**Prdx3 (Thioredoxin-dependent peroxide reductase, mitochondrial) in Mus musculus (entries 1 to 275 of 550)**

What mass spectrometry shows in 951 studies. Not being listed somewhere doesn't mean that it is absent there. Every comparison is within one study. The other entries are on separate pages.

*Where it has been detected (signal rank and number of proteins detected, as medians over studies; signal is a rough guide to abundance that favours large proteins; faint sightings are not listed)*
* orthotopic ovarian tumor  rank 4 of 930 (1 study)
* intestinal epithelial cells  rank 110 of 7300 (1 study)
* astrocytes  rank 120 of 6800 (2 studies, 95 to 140)
* adipose tissue  rank 130 of 6500 (1 study)
* Y1 cells  rank 99 of 3400 (1 study)
* primary hepatocytes  rank 120 of 4900 (2 studies, 100 to 140)
* brown adipose tissue  rank 110 of 3800 (12 studies, middle half 91 to 170)
* mini-oocytes  rank 140 of 6000 (1 study)
* left ventricle  rank 140 of 4600 (7 studies, 56 to 230)
* right ventricle  rank 140 of 4800 (4 studies, 130 to 180)
* colon epithelium (Mus musculus with Citrobacter rodentium)  rank 190 of 6300 (1 study)
* hepatoma cells  rank 230 of 8600 (1 study)
* pancreatic beta cells  rank 130 of 2700 (2 studies, 120 to 150)
* heart infarct border zone  rank 140 of 2900 (1 study)
* rectus femoris muscle  rank 150 of 2700 (1 study)
* heart  rank 160 of 3300 (39 studies, middle half 120 to 260)
* late 2-cell embryo  rank 210 of 5200 (2 studies, 190 to 230)
* IMG microglial cells  rank 250 of 7700 (2 studies, 250 to 260)
* subcutaneous white adipose tissue  rank 230 of 6100 (3 studies, 220 to 320)
* pelvis  rank 230 of 6100 (1 study)
* soleus muscle  rank 170 of 3500 (8 studies, middle half 160 to 230)
* forearm bone  rank 240 of 6400 (1 study)
* extensor digitorum longus muscle  rank 180 of 3400 (2 studies, 160 to 190)
* late 1-cell embryo  rank 230 of 5200 (2 studies, 190 to 260)
* reprogrammed hepatocytes  rank 190 of 3800 (1 study)
* lung adenocarcinoma cells  rank 240 of 5500 (1 study)
* calvaria  rank 220 of 4600 (1 study)
* MII oocytes  rank 210 of 3800 (4 studies, 140 to 580)
* peritoneal mast cells  rank 230 of 4700 (1 study)
* cardiomyocytes  rank 140 of 1600 (4 studies, 84 to 230)
* gonadal adipose tissue  rank 290 of 6400 (1 study)
* mixed forebrain culture  rank 210 of 3300 (1 study)
* Neuro-2a cells  rank 260 of 5200 (4 studies, 81 to 380)
* brain endothelial cells  rank 230 of 3700 (6 studies, 94 to 1600)
* Hepa 1-6 cells  rank 290 of 6100 (2 studies)
* gastrocnemius muscle  rank 180 of 2300 (8 studies, middle half 160 to 200)
* C2C12 myotubes  rank 230 of 3700 (4 studies, 56 to 550)
* kidney tubules  rank 300 of 6100 (2 studies, 48 to 550)
* kidney  rank 270 of 4600 (29 studies, middle half 190 to 380)
* skeletal muscle  rank 220 of 3000 (18 studies, middle half 170 to 360)
* olfactory bulb  rank 240 of 3600 (3 studies, 160 to 600)
* cortical cultures (Mus musculus with Human alphaherpesvirus 1)  rank 260 of 4100 (1 study)
* MIN6 cells  rank 300 of 5600 (2 studies, 180 to 420)
* spleen  rank 320 of 6100 (13 studies, middle half 280 to 600)
* cultured hippocampal neurons  rank 270 of 4400 (1 study)
* pancreatic islets  rank 310 of 5500 (7 studies, 120 to 1000)
* hippocampal neurons  rank 360 of 7300 (2 studies, 230 to 480)
* heart left ventricle  rank 220 of 2900 (7 studies, 44 to 500)
* ovary  rank 350 of 6900 (2 studies, 350 to 360)
* tibialis anterior muscle  rank 190 of 1900 (4 studies, 130 to 210)
* microglia  rank 330 of 5600 (10 studies, middle half 210 to 540)
* neuroblastoma tumor  rank 400 of 8200 (2 studies, 290 to 520)
* quadriceps muscle  rank 250 of 3100 (3 studies, 180 to 250)
* Purkinje cells  rank 230 of 2600 (1 study)
* frontal cortex  rank 300 of 4200 (3 studies, 300 to 440)
* midbrain  rank 320 of 5100 (1 study)
* bone marrow inflammatory monocytes  rank 380 of 6700 (1 study)
* blastocyst  rank 300 of 4200 (5 studies, 84 to 460)
* marginal zone B cells  rank 330 of 4900 (1 study)
* splenic marginal zone B cells  rank 330 of 4900 (1 study)
* glomeruli  rank 460 of 9700 (1 study)
* AML12 cells  rank 300 of 4100 (3 studies, 300 to 450)
* kidney cortex  rank 200 of 1700 (2 studies, 150 to 240)
* right atrium  rank 350 of 5500 (2 studies, 200 to 510)
* reticulocytes  rank 220 of 2000 (1 study)
* muscle  rank 280 of 3500 (3 studies, 280 to 320)
* stomach  rank 420 of 7700 (3 studies, 210 to 520)
* striatum  rank 330 of 4700 (11 studies, middle half 320 to 470)
* kidney (Mus musculus with Mouse kidney parvovirus)  rank 220 of 2100 (1 study)
* circle of Willis  rank 310 of 4000 (1 study)
* liver  rank 330 of 4400 (98 studies, middle half 240 to 510)
* cerebellum  rank 290 of 3500 (12 studies, middle half 220 to 460)
* left atrium  rank 360 of 5300 (2 studies, 160 to 560)
* cardiac outflow tract  rank 400 of 6200 (1 study)
* muscle-tendon junction  rank 290 of 3400 (1 study)
* small intestine epithelium  rank 330 of 4200 (2 studies, 280 to 380)
* macrophages  rank 370 of 5500 (2 studies, 350 to 400)
* glomerulus  rank 330 of 4200 (5 studies, 150 to 1200)
* activated B cells  rank 450 of 7800 (2 studies, 370 to 530)
* cerebral microvessels  rank 240 of 2300 (1 study)
* hypothalamus  rank 320 of 3900 (9 studies, middle half 240 to 370)
* hepatocytes  rank 310 of 3600 (6 studies, 67 to 770)
* dentate gyrus granule cell layer  rank 320 of 3700 (1 study)
* BV-2 cells  rank 400 of 6000 (5 studies, 270 to 590)
* subcutaneous adipose tissue  rank 410 of 6200 (2 studies, 240 to 570)
* triceps brachii muscle  rank 240 of 2000 (1 study)
* epididymal white adipose tissue  rank 370 of 4800 (5 studies, 200 to 780)
* intestinal organoids  rank 360 of 4600 (3 studies, 170 to 490)
* corpus callosum  rank 380 of 5100 (2 studies, 300 to 470)
* hippocampal CA pyramidal cell layer  rank 330 of 3800 (1 study)
* visceral adipose tissue  rank 430 of 6300 (2 studies, 300 to 570)
* skeletal muscle fibers  rank 220 of 1700 (2 studies, 150 to 290)
* morula  rank 270 of 2400 (4 studies, 120 to 450)
* aorta  rank 290 of 2800 (6 studies, 210 to 530)
* mIMCD-3 cells  rank 400 of 5100 (2 studies, 150 to 660)
* small cell lung cancer cells  rank 440 of 5700 (1 study)
* C2C12 cells  rank 460 of 6100 (2 studies, 420 to 490)
* dorsal root ganglion  rank 520 of 7900 (3 studies, 400 to 2000)
* renal proximal tubule cells  rank 270 of 2000 (1 study)
* gonadal white adipocytes  rank 520 of 7600 (1 study)
* pancreas  rank 420 of 4800 (4 studies, 320 to 860)
* femur  rank 360 of 3700 (2 studies, 240 to 500)
* hematopoietic progenitor cells  rank 490 of 6600 (1 study)
* colon epithelial cells  rank 420 of 4700 (5 studies, 140 to 800)
* aortic root  rank 300 of 2400 (1 study)
* EpH4 cells  rank 260 of 1800 (1 study)
* spinal cord  rank 350 of 3300 (6 studies, 280 to 760)
* cecum  rank 400 of 4200 (1 study)
* germinal vesicle oocytes  rank 380 of 3800 (2 studies, 370 to 380)
* cortico-hippocampal neurons  rank 380 of 3800 (1 study)
* lymph node fibroblastic reticular cells  rank 330 of 2800 (1 study)
* oocytes  rank 330 of 2800 (6 studies, 260 to 440)
* testis  rank 430 of 4800 (10 studies, middle half 370 to 680)
* bone marrow  rank 330 of 2600 (5 studies, 250 to 560)
* large intestine  rank 540 of 7300 (1 study)
* spinal cord macrophages  rank 590 of 8400 (1 study)
* alveolar macrophages  rank 410 of 4000 (1 study)
* J774A.1 cells  rank 500 of 5900 (1 study)
* BMA3.1A7 cells  rank 480 of 5500 (1 study)
* primary neurons  rank 470 of 5000 (2 studies, 360 to 580)
* Hoxb8-derived macrophages  rank 480 of 5100 (2 studies, 320 to 640)
* splenic red pulp macrophages  rank 540 of 6400 (1 study)
* hippocampus  rank 430 of 4100 (49 studies, middle half 320 to 680)
* thymus  rank 600 of 7800 (3 studies, 270 to 770)
* cerebral cortex  rank 460 of 4500 (15 studies, middle half 360 to 660)
* blood progenitor cells  rank 630 of 8300 (1 study)
* suprachiasmatic nucleus  rank 270 of 1500 (1 study)
* preCFU-E bone marrow progenitors  rank 460 of 4400 (1 study)
* leukemia stem cells  rank 540 of 6100 (2 studies, 330 to 750)
* spleen T cells  rank 400 of 3300 (1 study)
* thalamus  rank 500 of 5200 (2 studies, 390 to 620)
* diaphragm  rank 550 of 6100 (1 study)
* brain  rank 460 of 4400 (45 studies, middle half 310 to 620)
* pancreatic cancer cells  rank 590 of 7100 (1 study)
* cortex  rank 410 of 3400 (4 studies, 260 to 850)
* intestine  rank 560 of 6000 (4 studies, 470 to 870)
* Ba/F3 cells  rank 500 of 4900 (3 studies, 270 to 560)
* gastric epithelial cells  rank 480 of 4400 (1 study)
* Paneth cells  rank 490 of 4600 (1 study)
* iKras PDAC cells  rank 520 of 5100 (1 study)
* CD8+ T cells  rank 590 of 6500 (15 studies, middle half 400 to 980)
* natural killer cells  rank 500 of 4600 (2 studies, 480 to 510)
* activated splenocytes  rank 520 of 5000 (1 study)
* seminal vesicle  rank 180 of 560 (1 study)
* Paneth cells (Mus musculus with Salmonella enterica)  rank 500 of 4600 (1 study)
* MEF cells  rank 530 of 5100 (1 study)
* metaphase II oocytes  rank 300 of 1600 (1 study)
* muscle stem cells  rank 580 of 5900 (2 studies, 430 to 730)
* osteoclasts  rank 440 of 3400 (1 study)
* GT1-7 cells  rank 460 of 3700 (1 study)
* gonadal white adipose tissue  rank 250 of 1000 (1 study)
* peritoneal macrophages  rank 640 of 6800 (1 study)
* sciatic nerve  rank 620 of 6400 (5 studies, 520 to 2000)
* LM3 cells  rank 590 of 5800 (1 study)
* podocytes  rank 570 of 5500 (2 studies, 300 to 840)
* flexor digitorum brevis muscle  rank 320 of 1700 (1 study)
* jejunum  rank 520 of 4500 (4 studies, 170 to 640)
* kidney medullary cells  rank 510 of 4200 (1 study)
* fibroblasts  rank 630 of 6400 (2 studies, 600 to 650)
* heart endothelial cells  rank 230 of 820 (1 study)
* liver-recruited macrophages  rank 540 of 4600 (1 study)
* preMegE bone marrow progenitors  rank 520 of 4200 (1 study)
* nucleus accumbens  rank 330 of 1700 (4 studies, 230 to 440)
* cytotoxic T cells  rank 650 of 6600 (5 studies, 570 to 1100)
* primary myoblasts  rank 570 of 5000 (2 studies, 500 to 650)
* colon enterocytes  rank 320 of 1500 (1 study)
* 8-cell embryo  rank 360 of 1900 (4 studies, 210 to 550)
* cortical neurons  rank 580 of 4900 (9 studies, middle half 540 to 1200)
* trachea  rank 300 of 1300 (1 study)
* CD4+ T cells  rank 650 of 6100 (9 studies, middle half 420 to 780)
* tenocytes  rank 660 of 6200 (1 study)
* peritoneal exudate cells  rank 580 of 4700 (1 study)
* colon  rank 480 of 3300 (12 studies, middle half 390 to 560)
* neural retina  rank 670 of 6200 (2 studies, 600 to 740)
* lung endothelial cells  rank 250 of 900 (1 study)
* hematopoietic stem cells  rank 330 of 1500 (3 studies, 140 to 590)
* mast cells  rank 690 of 6600 (1 study)
* intestinal juice  rank 160 of 360 (1 study)
* submandibular gland  rank 540 of 3900 (1 study)
* ventral mesencephalon  rank 330 of 1500 (1 study)
* colon crypt stem cells  rank 350 of 1600 (1 study)
* lung  rank 620 of 5000 (22 studies, middle half 400 to 920)
* tendon  rank 480 of 3000 (2 studies, 200 to 760)
* CT26 cells  rank 400 of 2100 (1 study)
* NCU10K cells  rank 530 of 3600 (1 study)
* neural stem cells  rank 530 of 3600 (4 studies, 400 to 1400)
* medial forebrain bundle  rank 340 of 1500 (1 study)
* colon absorptive progenitor cells  rank 370 of 1600 (1 study)
* calvarial osteoblasts  rank 630 of 4800 (1 study)
* cochlea  rank 330 of 1300 (1 study)
* T cells  rank 650 of 5100 (4 studies, 470 to 720)
* cancer-associated fibroblasts  rank 680 of 5500 (1 study)
* caudate putamen  rank 350 of 1500 (1 study)
* bone marrow-derived dendritic cells (Mus musculus with Murine coronavirus)  rank 470 of 2600 (1 study)
* skeletal muscle endothelial cells  rank 270 of 810 (1 study)
* retina  rank 520 of 3100 (15 studies, middle half 440 to 900)
* B16-F10 cells  rank 820 of 7400 (1 study)
* immortalized bone marrow-derived macrophages  rank 640 of 4400 (5 studies, 360 to 1100)
* 4-cell embryo  rank 400 of 1700 (4 studies, 220 to 570)
* Hoxb8 progenitor cells  rank 670 of 4800 (1 study)
* 3T3-L1 adipocytes  rank 540 of 3000 (1 study)
* cortical cultures  rank 510 of 2700 (2 studies, 260 to 760)
* RAW264.7 cells  rank 610 of 3800 (6 studies, 390 to 1000)
* motor cortex  rank 450 of 2100 (1 study)
* abscess interface (Mus musculus with Staphylococcus aureus)  rank 470 of 2200 (1 study)
* sperm  rank 650 of 4200 (3 studies, 300 to 1100)
* γδT17 cells  rank 780 of 6100 (1 study)
* prostate  rank 560 of 3100 (2 studies, 500 to 630)
* pericytes  rank 720 of 5000 (1 study)
* fetal liver HSPCs  rank 630 of 3800 (1 study)
* kidney glomerulus  rank 970 of 8800 (1 study)
* bEnd.3 cells  rank 760 of 5300 (2 studies, 430 to 1100)
* LLC cells  rank 780 of 5500 (1 study)
* lacrimal gland  rank 400 of 1500 (1 study)
* dorsal root ganglion macrophages  rank 450 of 1900 (1 study)
* spinal cord neural stem cells  rank 770 of 5400 (1 study)
* intestinal smooth muscle  rank 330 of 960 (1 study)
* 2-cell embryo  rank 460 of 1800 (2 studies, 320 to 590)
* pancreatic epithelial cells  rank 780 of 5400 (1 study)
* medial prefrontal cortex  rank 520 of 2400 (1 study)
* cultured microglia  rank 910 of 7000 (1 study)
* cortical GFP-negative cells  rank 680 of 3900 (2 studies, 660 to 710)
* activated T cells  rank 520 of 2300 (1 study)
* NIH-3T3 cells  rank 710 of 4300 (9 studies, middle half 380 to 920)
* bone marrow stromal cells  rank 310 of 800 (1 study)
* CLU177 cells  rank 710 of 4100 (1 study)
* naive CD8+ T cells  rank 760 of 4700 (2 studies, 640 to 870)
* mesangial cells  rank 650 of 3500 (1 study)
* thoracic aorta  rank 740 of 4400 (2 studies, 440 to 1000)
* bone marrow-derived macrophages (Mus musculus with Mycobacterium avium)  rank 520 of 2100 (1 study)
* embryonic fibroblasts  rank 780 of 4800 (26 studies, middle half 520 to 1100)
* brainstem  rank 650 of 3300 (1 study)
* CGR8 cells  rank 880 of 6000 (1 study)
* embryonic cerebral cortex  rank 900 of 6200 (2 studies, 770 to 1000)
* type II pneumocytes  rank 460 of 1600 (1 study)
* Hoxb8-derived neutrophils  rank 720 of 3900 (1 study)
* mammary xenograft tumor (Homo sapiens with Mus musculus)  rank 1000 of 8100 (1 study)
* spleen B cells  rank 890 of 5900 (2 studies, 630 to 1100)
* bone marrow neutrophils  rank 740 of 4000 (3 studies, 740 to 2000)
* bone marrow-derived macrophages  rank 690 of 3600 (13 studies, middle half 460 to 1000)
* bone marrow-derived dendritic cells  rank 620 of 2900 (2 studies, 420 to 830)
* NSC-34 cells  rank 920 of 6300 (1 study)
* ear dermis  rank 520 of 2000 (1 study)
* colon tuft cells  rank 340 of 830 (1 study)
* lung fibroblasts  rank 980 of 7100 (1 study)
* cone photoreceptors  rank 390 of 1100 (1 study)
* splenic CD4+ T cells  rank 490 of 1700 (1 study)
* muscle satellite cells  rank 620 of 2700 (1 study)
* dentate gyrus  rank 730 of 3800 (2 studies, 290 to 1200)
* 1-cell embryo  rank 530 of 2000 (2 studies, 320 to 750)
* pancreatic cancer organoids  rank 860 of 5100 (1 study)
* ventral tegmental area  rank 680 of 3200 (1 study)
* ML-1 cells  rank 1000 of 7000 (1 study)
* blood basophils  rank 730 of 3700 (1 study)
* full-grown oocytes  rank 680 of 3200 (2 studies, 140 to 1200)
* MPC3 cells  rank 610 of 2500 (1 study)
* back skin  rank 730 of 3600 (1 study)
* pluripotent stem cells  rank 1000 of 7000 (1 study)
* ileum (Mus musculus with Schistosoma mansoni)  rank 400 of 1100 (1 study)
* back skin dermis  rank 540 of 1900 (1 study)
* immortalized macrophages  rank 740 of 3400 (2 studies, 670 to 810)
* head  rank 980 of 5800 (1 study)
* RAW264.7 cells (Mus musculus with Streptococcus suis)  rank 680 of 2800 (1 study)
* skin fibroblasts  rank 950 of 5400 (1 study)
* embryo head  rank 1100 of 7400 (1 study)
* T-cell blasts  rank 840 of 4100 (1 study)
* granulosa cells  rank 750 of 3200 (1 study)
* AML cells  rank 1000 of 5600 (1 study)
* colon secretory progenitor cells  rank 450 of 1100 (1 study)
* prefrontal cortex  rank 1000 of 5600 (4 studies, 400 to 2100)
* hippocampal slice culture  rank 570 of 1800 (1 study)
* small intestine  rank 980 of 5200 (3 studies, 460 to 1300)
* Pfa1 embryonic fibroblasts  rank 600 of 1900 (1 study)
* pre-B cells  rank 750 of 3000 (2 studies, 550 to 940)
* pulmonary artery smooth muscle cells  rank 650 of 2200 (1 study)